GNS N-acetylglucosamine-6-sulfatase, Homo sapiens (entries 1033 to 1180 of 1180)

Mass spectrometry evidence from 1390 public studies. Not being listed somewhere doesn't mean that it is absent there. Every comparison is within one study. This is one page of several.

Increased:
* day 18 vs day 0 of neuronal induction, 2D culture [human ReNcell neural stem cells differentiated into neurons]: 3× (n=2)
* day 3 vs day 0 of neuronal induction, 3D culture [human ReNcell neural stem cells differentiated into neurons]: 1.5× (n=2)
* day 18 vs day 0 of neuronal induction, 3D culture [human ReNcell neural stem cells differentiated into neurons]: 1.5× (n=2)
* palbociclib 6 days vs 2 days [human RPE1 cells arrested in G1 with palbociclib]: 1.5× (n=3)
* retinoic acid (7 days) vs vehicle [human SH-SY5Y neuroblastoma cells]: 1.9× (n=3)
* differentiated vs undifferentiated, wild type [human SH-SY5Y neuroblastoma cells]: 1.7× (n=3)
* FT671 vs DMSO, undifferentiated [human SH-SY5Y neuroblastoma cells]: 1.6× (n=3)
* retinoic acid in 10% FBS for 6 days vs undifferentiated [human SH-SY5Y neuroblastoma cells]: 1.8× (n=3)
* retinoic acid in 3% FBS for 6 days vs undifferentiated [human SH-SY5Y neuroblastoma cells]: 1.5× (n=3)
* differentiation for 10 days vs undifferentiated, wild type [human SH-SY5Y neuroblastoma cells]: 2.3× (n=3)
* 2 days after wounding vs 1 day after wounding [full-thickness skin biopsies from leg wounds of healthy older adults]: 1.3× (n=14)
* 7 days after wounding vs 1 day after wounding [full-thickness skin biopsies from leg wounds of healthy older adults]: 1.4× (n=14)
* abrocitinib 4 weeks vs before treatment, lesional skin [skin tape strips from adults with moderate-to-severe atopic dermatitis, abrocitinib arm]: 2.4× (n=11)
* 8 days vs 0 min of differentiation [human pluripotent stem cells differentiating into cerebral organoids]: 1.7× (n=4)
* FB23-2 (8 µM, 24 h) vs DMSO [patient-derived SU-DIPGXIII diffuse midline glioma cells]: 3.1× (n=3)
* MZ1-resistant vs parental [human SUM159 breast cancer cells]: 2.8× (n=4)
* early-onset Alzheimer's disease vs age-matched cognitively unimpaired younger controls [post-mortem middle temporal lobe grey matter from human donors]: 3× (n=11)
* 40 nM bis-HTE-dd-cGAMP for 18 h vs untreated [human THP-1 monocytic cells]: 2.1× (n=4)
* PMA-differentiated M0 macrophages vs undifferentiated THP-1 monocytes [PMA-differentiated human THP-1 macrophages vs human THP-1 cells]: 3.4× (n=3)
* 2% DMSO vs N2B27 medium without DMSO [human naive pluripotent stem cells differentiated in 2D culture toward trophectoderm]: 2.2×
* TNF plus Smac mimetic plus IDN-6556 (3 h) vs untreated [culture supernatant of human U937 cells]: 4.2× (n=4)
* recipients 4 weeks after transplantation vs donors before transplantation [urine of people in living kidney transplantation]: 1.9× (n=23)
* recipients 1 year after transplantation vs donors before transplantation [urine of people in living kidney transplantation]: 2.6× (n=4)
* TA shRNA knockdown vs no knockdown, both with doxycycline for 9 days [human WaGa Merkel cell carcinoma cells]: 1.9× (n=3)
* TA shRNA knockdown vs wild type (10 days) [human WaGa Merkel cell carcinoma cells]: 1.6× (n=3)
* etoposide-resistant WERI-ETOR vs parental WERI-RB1 [human WERI-RB1 retinoblastoma cells]: 2.1× (n=5)
* GRASP55 knockout vs wild type [secreted proteins in culture medium of human WI-26 fibroblasts]: 2.9× (n=4)
* aging vs control [human WI-38 fibroblast cells]: 2.3×

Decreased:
* Entamoeba histolytica infection vs uninfected [3D intestinal tissue model of human colon]: 2× (n=3)
* thalidomide-degrader-resistant vs parental [human A1847 ovarian cancer cells]: 1.7× (n=4)
* 7 days storage vs immediate processing, citrate tube [large extracellular vesicles isolated from blood plasma of healthy adults]: 11× (n=3)
* adipogenic differentiation (14 days) vs undifferentiated [human bone marrow-derived mesenchymal stromal cells expanded in culture]: 2× (n=5)
* BT-549 triple-negative breast cancer cells vs non-tumorigenic MCF-10A cells [human BT-549 breast cancer cells vs human MCF-10A breast epithelial cells]: 13× (n=9)
* 3D culture vs 2D culture [human C3A hepatocellular carcinoma cells]: 2.5× (n=3)
* SARS-CoV-2 infection (24 h) vs mock [human Calu-3 cells]: 1.4× (n=3)
* alpha variant SARS-CoV-2 (3 days) vs not infected [human Calu-3 lung adenocarcinoma cells]: 1.4× (n=3)
* ancestral SARS-CoV-2 (7 days) vs UV-inactivated ancestral virus [human Calu-3 lung adenocarcinoma cells]: 1.4× (n=3)
* ancestral SARS-CoV-2 (7 days) vs not infected [human Calu-3 lung adenocarcinoma cells]: 1.5× (n=3)
* alpha variant SARS-CoV-2 (7 days) vs not infected [human Calu-3 lung adenocarcinoma cells]: 1.7× (n=3)
* conversion into adipocyte-like cells vs non-converted fibroblasts [normal human dermal fibroblasts cultured in vitro]: 1.8× (n=6)
* IL-1β vs vehicle control [culture medium of human HaCaT keratinocytes]: 1.6× (n=5)
* TSPAN2 overexpression vs CD63 overexpression [extracellular vesicles from human HEK-293T cells]: quantified only in CD63 (n=3)
* LYSET knockout vs wild type [lysosomes purified from human HEK293T cells]: 5.4× (n=3)
* low-dose deoxynivalenol vs DMSO vehicle [differentiated human HepaRG hepatocyte-like cells]: 2.3× (n=4)
* middle-dose deoxynivalenol vs DMSO vehicle [differentiated human HepaRG hepatocyte-like cells]: 2× (n=4)
* high-dose deoxynivalenol vs DMSO vehicle [differentiated human HepaRG hepatocyte-like cells]: 2× (n=4)
* HNF4A DNA-binding domain deletion vs wild type, at day 16 [immature hepatocytes (day 16 of differentiation) derived from human embryonic stem cells]: 3× (n=4)
* 5 uM alpha-amanitin (24 h) vs DMSO control [secretome (conditioned medium) of human Huh-7 cells]: 1.5× (n=2)
* iPSC 201B7 vs parental dermal fibroblasts [human induced pluripotent stem cells 201B7 vs human dermal fibroblasts HDF1388 in culture]: 7.1× (n=3)
* passage 0 vs day 17 of differentiation [human induced pluripotent stem cells differentiated into keratinocytes in culture]: 2.4× (n=5)
* HSV-1 (MOI 1, 5 days) vs mock infection [human iPSC-derived (KOLF2.1J) neurons differentiated for 21 days]: 1.8× (n=3)
* chronic BRAF-inhibitor resistant vs parental, both DMSO-treated [human K029A melanoma cells]: 2.2× (n=3)
* ATP6V1E1 knockdown vs non-targeting control [lysosomes isolated by Lyso-IP from human K562 CRISPRi cells (total lysosomal extract)]: 3.2× (n=3)
* imatinib-resistant ImR vs parental K562, both drug-free [human K562 chronic myeloid leukemia cells and their imatinib-resistant derivative ImR]: 1.4× (n=4)
* PUM2 siRNA vs non-targeting siRNA [human KGN granulosa tumor cells]: 1.5× (n=3)
* stimulation (anti-CD3/CD28, IL-12, IL-18, 18 h) vs IL-2 only [IL-2 expanded human MAIT cells isolated from blood and cultured]: 1.7× (n=4)
* ruxolitinib vs untreated, both in hypoxia (1% O2) [mitochondria isolated from human MCF-7 cells]: 1.9×
* MDA-MB-231 triple-negative breast cancer cells vs non-tumorigenic MCF-10A cells [human MDA-MB-231 breast cancer cells vs human MCF-10A breast epithelial cells]: 1.8× (n=9)
* CPYPP (10 µM, 24 h) vs untreated [human MDA-MB-435 cells]: 1.5× (n=2)
* M1 polarization (LPS + IFN-gamma) vs M2 polarization (IL-4 + IL-13) [in vitro polarized macrophages derived from blood monocytes of healthy donors]: 1.8× (n=3)
* IGF1 supplementation vs none, day 8 of differentiation [primary human myotubes differentiated in culture from skeletal muscle myoblasts in serum-free medium]: 1.7× (n=4)
* HPV8-E7 wild type vs empty vector [culture supernatant of human N/TERT keratinocytes grown on fibronectin]: 1.6× (n=6)
* 48 h after enzymatic dissociation vs undissociated monolayer [human induced pluripotent stem cell-derived retinal pigment epithelium monolayers]: 1.7× (n=3)
* HFrEF without right ventricular dysfunction vs non-failing donor hearts [right ventricular myocardium of human hearts]: 2.1× (n=10)
* HFrEF with right ventricular dysfunction vs non-failing donor hearts [right ventricular myocardium of human hearts]: 1.9× (n=10)
* enlarged cells vs contact-inhibited cells, both in palbociclib for 6 days [human RPE1 cells arrested in G1 with palbociclib]: 1.6× (n=3)
* Japanese encephalitis virus infection vs mock [human SK-N-SH neuroblastoma cells]: 1.7× (n=3)
* West Nile virus infection vs mock [human SK-N-SH neuroblastoma cells]: 1.9× (n=3)
* 500 nM decitabine vs untreated [human SKOV3-IP1 ovarian cancer cells]: 1.7× (n=3)
* periprosthetic joint infection vs non-infectious arthroplasty failure [sonicate fluid from arthroplasty components removed at revision surgery from people]: 1.6× (n=24)
* elexacaftor/tezacaftor/ivacaftor therapy (3 months) vs before therapy, in cystic fibrosis [sputum of adults and adolescents]: 1.7× (n=33)
* primary ciliary dyskinesia vs cystic fibrosis before therapy [sputum of adults and adolescents]: 2.7× (n=29)
* ELX/TEZ/IVA treatment vs baseline before treatment [sputum of people with cystic fibrosis]: 1.5× (n=23)
* chronic vs acute stimulation at day 6 [in vitro stimulated primary human T cells]: 2.4× (n=3)
* TNF plus cycloheximide (4 h) vs before treatment [culture supernatant of human THP-1 cells]: 2.5× (n=4)
* TNF plus cycloheximide (24 h) vs before treatment [culture supernatant of human THP-1 cells]: 3.4× (n=4)
* CPSF6 knockdown vs non-silencing control, both at 37 °C [human U-2 OS osteosarcoma cells]: 1.6× (n=4)
* CPSF6 knockdown vs non-silencing control, both at 39 °C [human U-2 OS osteosarcoma cells]: 1.8× (n=4)
* 32 °C vs 37 °C in non-silencing control cells [human U-2 OS osteosarcoma cells]: 1.7× (n=4)
* CKD stage 5 vs healthy controls [urine of adult people]: 3× (n=6)
* CKD stage 5 vs CKD stage 1 [urine of adult people]: 4.1× (n=9)
* Crohn's disease vs ulcerative colitis [urine of human adults]: 1.5× (n=50)

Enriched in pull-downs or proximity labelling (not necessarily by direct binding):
* HA-calnexin pull-down vs HA tag alone, mock-infected [anti-HA pull-downs from human A549 cells constitutively expressing HA-tagged proteins]: quantified only in CNX mock (n=4)
* HA-SARS-CoV ORF8 pull-down vs control pull-down [anti-HA pull-downs from human A549 cells expressing HA-tagged viral proteins]: quantified only in SARS ORF8 (n=4)
* TMEM192-HA Lyso-IP of wild type cells vs cells without HA tag [anti-HA Lyso-IP from human ARPE19 cells]: 16× (n=4)
* anti-PD-L1 proximity biotinylation pull-down vs IgG1 isotype control [streptavidin pull-downs of surface proximity-biotinylated proteins from human BLM melanoma cells]: 3× (n=3)
* 3xFLAG-AMBRA1 pull-down vs 3xFLAG alone [anti-FLAG pull-downs from human CHLA-06 atypical teratoid rhabdoid tumor cells]: 2.9× (n=5)
* DHX15 pull-down vs control IgG [immunoprecipitates from cultured human cells carrying a control Renilla sgRNA]: 2.3× (n=3)
* x-alk-TA probe with UV vs without UV [neutravidin pull-downs of clicked probe-labeled proteins from human epithelial cancer cells]: 12× (n=4)
* HA lysosome IP vs FLAG control IP, both DMSO-treated [lysosome immunoprecipitates (LysoIP, HA-tagged) from patient-derived glioblastoma stem-like cells vs FLAG-tag control immunoprecipitates from patient-derived glioblastoma stem-like cells]: quantified only in HA DMSO (n=4)
* Kir2.1 Δ314-315 mutant BioID vs transmembrane control BioID [BirA*-FLAG bait BioID streptavidin pull-downs from human Flp-In T-REx 293 cells]: quantified only in Kir2.1 mutant (n=3)
* EPHB6-BirA*-FLAG pull-down vs YFP-BirA*-FLAG control [streptavidin pull-downs from human Flp-In T-REx HEK293 cells expressing BirA* fusion proteins, treated with tetracycline and biotin]: 6.9× (n=3)
* GlcNAz labeling vs no GlcNAz [GlcNAz click-chemistry pull-downs from human HEK293T cells]: 4.9× (n=3)
* organic solvent extraction followed by Ti4+-IMAC capture vs total cell lysate [human 293T cells]: 16× (n=3)
* ALFA-calnexin pull-down vs empty vector pull-down [anti-ALFA pull-downs from human HEK293T CNX knockout cells]: quantified only in ALFA-CNX (n=3)
* TMEM192-3xHA vs TMEM192-2xFLAG IP, in parental cells [lysosome immunoprecipitations from human 293T cells expressing tagged TMEM192]: 2100× (n=4)
* TMEM192-3xHA vs TMEM192-2xFLAG IP, in TECPR2 mutant cells [lysosome immunoprecipitations from human 293T cells expressing tagged TMEM192]: 3100× (n=4)
* N3pSof probe (200 µM) vs DMSO [probe-labelled protein enrichments from human HEK293T cells]: 2.3× (n=4)
* proN6pA probe (100 µM) vs DMSO [probe-labelled protein enrichments from human HEK293T cells]: 14× (n=4)
* EPHA2-BirA*-FLAG BioID vs YFP-BirA*-FLAG control [streptavidin pull-downs from human HEK293 T-REx cells expressing BirA*-FLAG fusions, induced with tetracycline and treated with biotin]: 11× (n=3)
* endocytosed biotinylated capture vs control capture, hypoxia [streptavidin pull-downs from patient-derived glioblastoma culture U3047MG]: 5.6× (n=3)
* endocytosed biotinylated capture vs control capture, hypoxia [streptavidin pull-downs from patient-derived glioblastoma culture U3017MG]: quantified only in Endocytosed hypoxia (n=3)
* 3D spheres enriched for cancer stem cells vs adherent 2D culture [primary high-grade serous ovarian cancer cells derived from patient ascites and cultured ex vivo]: 6× (n=10)
* HILPDA-TurboID pull-down vs NES-TurboID pull-down [streptavidin pull-downs from human RCC4 clear cell renal carcinoma cells expressing TurboID fusions]: quantified only in HILPDA bait (n=2)
* APEX2-ULK1 wild type vs APEX2 alone, both tethered to mitochondria [APEX2 proximity-labelling streptavidin pull-downs from human U2OS Flp-In T-REx cells expressing mitochondria-anchored FRB-FIS1]: quantified only in ULK1 wild-type (n=3)

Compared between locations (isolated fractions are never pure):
* embryonal carcinoma cells vs foreskin fibroblasts [Homo sapiens]: 1.9× lower (n=3)
* late vs early endosomes, infected without amphotericin B [Homo sapiens A549 cells]: 7.1× higher (n=3)
* density fraction 4 (endo-lysosomal-enriched EVs) vs fraction 1 (plasma membrane-enriched EVs) [extracellular vesicles isolated by density gradient from postmortem brain tissue of individuals with Alzheimer's disease]: 1.7× lower (n=8)
* density fraction 7 (mitochondria-enriched EVs) vs fraction 4 (endo-lysosomal-enriched EVs) [extracellular vesicles isolated by density gradient from postmortem brain tissue of individuals with Alzheimer's disease]: 1.8× lower (n=8)
* density fraction 8 vs fraction 1 [extracellular vesicles isolated by density gradient from postmortem brain tissue of individuals with Alzheimer's disease]: 6.4× lower (n=5)
* immune-enriched vs tumor-enriched cellular neighborhood [archival FFPE triple-negative breast cancer tissue, laser-microdissected cellular neighborhoods]: 3× higher (n=4)
* nucleus vs cytosol, resting cells [Homo sapiens CD4+ T cells]: 2.4× lower (n=3)
* membrane/organelle fraction vs cytosol, resting cells [Homo sapiens CD4+ T cells]: 1.6× lower (n=3)
* isolated cerebral vessels vs bulk cortical tissue [cortical brain tissue of healthy adult humans]: 1.8× higher (n=4)
* extracellular vesicles vs input CSF [Homo sapiens cerebrospinal fluid]: 2.3× lower (n=2, technical repeats)
* supermeres vs extracellular vesicle pellet, 2D culture [conditioned medium of human DiFi colorectal cancer cells]: quantified only in Supermere 2D (n=3)
* embryonic stem cells vs foreskin fibroblasts [Homo sapiens]: 16× lower (n=3)
* FOXJ1-positive vs FOXJ1-negative epithelium [laser-microdissected epithelial cells from human fallopian tube lesions and high-grade serous carcinoma]: 1.8× higher (n=25)
* fibroblasts vs embryonic stem cells [Homo sapiens]: 2.2× higher (n=3)
* fibroblastic foci vs IPF alveoli [laser-capture microdissected formalin-fixed lung tissue from humans]: 2.7× lower (n=12)
* fibroblasts vs iPSCs [Homo sapiens]: 5.8× higher (n=3)
* foreskin fibroblasts vs H9 embryonic stem cells [Homo sapiens]: 2.9× higher (n=3)
* foreskin fibroblasts vs HS980 embryonic stem cells [Homo sapiens]: 3.4× higher (n=3)
* nuclear vs cytoplasmic fraction, mock-infected [Homo sapiens foreskin fibroblasts]: 8.8× lower (n=3)
* nuclear fraction vs cytoplasmic fraction [Homo sapiens HEK293F cells]: quantified only in cytoplasm input (n=4)
* microsomes vs cell lysate [human HEK293T cells expressing cleavable epitope-tagged REEP5]: 1.4× higher (n=3)
* microsomes vs cell lysate [human HEK293T cells expressing cleavable epitope-tagged SEC61b]: 1.7× higher (n=3)
* hepatic stellate cells vs hepatocytes [Homo sapiens]: 9.2× higher (n=3)
* HepG2 cells vs PH5CH hepatocytes [Homo sapiens]: 2.1× lower (n=3)
* Huh-7 Lunet hepatoma cells vs HEK293 cells [Homo sapiens]: 1.9× higher (n=4)
* HUVECs vs iPSCs [Homo sapiens]: 4.3× higher (n=3)
* hiPS cells vs HEK293 cells, both carrying inducible KRAB-dCas9 [Homo sapiens]: 1.8× lower (n=3)
* neurites vs somata, wild-type ZNF804A [Homo sapiens iPSC-derived cortical neurons]: 2.1× lower (n=5)
* 100,000 g pellet vs 10,000 g pellet [extracellular vesicles from conditioned medium of human Jurkat cells]: 2× lower (n=3)
* KURAMOCHI vs OVSAHO cells [Homo sapiens]: 2.1× higher (n=6)
* KURAMOCHI vs NIHOVCAR3 cells [Homo sapiens]: 1.7× higher (n=6)
* KURAMOCHI vs CAOV3 cells [Homo sapiens]: 1.8× lower (n=6)
* liver sinusoidal endothelial cells vs hepatocytes [Homo sapiens]: 4.1× higher (n=3)
* MoVes vs small EVs [extracellular vesicles from human MDA-MB-231 breast cancer cells]: 3.5× higher (n=3)
* monocytes vs CD8+ T cells [Homo sapiens]: 6.8× higher (n=4)
* nucleus vs whole cell input [human neural stem cells]: 2.3× lower (n=4)
* nucleus vs cytosol [human neural stem cells]: 2.6× lower (n=4)
* hSYN1::dTomato+ neurons vs SOX2::EGFP+ progenitors at day 120 [Homo sapiens]: 1.4× higher (n=3)
* PC3 vs 22RV1 cells, both vehicle controls in full medium [Homo sapiens]: 2.4× lower (n=2)
* RKO cells vs iPSCs [Homo sapiens]: 2.1× higher (n=3)
* SCC-25 cells vs HSC-6 cells [Homo sapiens]: 1.7× lower (n=3)
* extruded nanovesicles vs whole cell lysate [Homo sapiens trophectoderm stem cells]: 5× lower (n=5)
* extracellular vesicles vs whole cell lysate [Homo sapiens trophectoderm stem cells]: 7.9× lower (n=6)